## PC P-32:0

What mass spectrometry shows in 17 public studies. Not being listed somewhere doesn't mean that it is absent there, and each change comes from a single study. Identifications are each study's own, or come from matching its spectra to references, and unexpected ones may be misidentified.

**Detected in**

- blood plasma (Homo sapiens) — 2 studies
- retina (Mus musculus) — 2 studies
- blood plasma (Canis lupus familiaris) — 1 study
- MDA-MB-468 cells (Homo sapiens) — 1 study
- blood serum (Homo sapiens) — 1 study
- SKOV3IP1 cells (Homo sapiens) — 1 study
- pancreatic cyst fluid (Homo sapiens) — 1 study
- umbilical cord blood plasma (Homo sapiens) — 1 study
- cord blood plasma (Homo sapiens) — 1 study
- frontal cortex (Homo sapiens) — 1 study
- blood plasma (Mus musculus) — 1 study
- blood serum (Mus musculus) — 1 study
- ear skin (Mus musculus) — 1 study
- cerebral cortex (Mus musculus) — 1 study
- feces (Mus musculus) — 1 study
- cultured cells (Trypanosoma brucei brucei) — 1 study

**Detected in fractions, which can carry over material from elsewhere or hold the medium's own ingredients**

- blood plasma, HDL (Homo sapiens) — 1 study
- frontal cortex, extracellular vesicles (Homo sapiens) — 1 study

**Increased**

- deoxycholic acid in drinking water vs plain water, both on chow diet [serum of adult male C57BL/6 mice]: 1.8-fold (n=11)
- MMV689028 (0.5 µM, 5 h) vs DMSO [cultured bloodstream-form Trypanosoma brucei brucei strain 427 cells]: 1.6-fold (n=4)
- Spade vs wild type at 10 weeks [ear skin of mice at 10 weeks of age]: 3.7-fold (n=3)

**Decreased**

- tetracosactide (25 weeks) vs before treatment [blood plasma of fasted adult Beagle dogs in the tetracosactide study]: 1.9-fold (n=6)

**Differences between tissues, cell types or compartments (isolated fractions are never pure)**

- cord blood vs first trimester maternal plasma [Homo sapiens]: 2.8-fold higher (n=44)